**Micall1, MICAL-like protein 1 isoform X1 in Cavia porcellus**

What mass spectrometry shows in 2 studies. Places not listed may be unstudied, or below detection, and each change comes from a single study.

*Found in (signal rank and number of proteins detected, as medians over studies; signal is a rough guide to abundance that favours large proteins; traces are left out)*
• choroid	no. 4000 of 6700 (1 study)

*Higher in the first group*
• left ventricle free wall of guinea pig hearts | aortic constriction plus isoproterenol heart failure vs sham control | 1.7x (n=4)

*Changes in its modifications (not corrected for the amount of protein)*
• S623 phosphorylation (XP_003470529.1): left ventricle free wall of guinea pig hearts | aortic constriction plus isoproterenol heart failure vs sham control | 1.4x lower (n=4)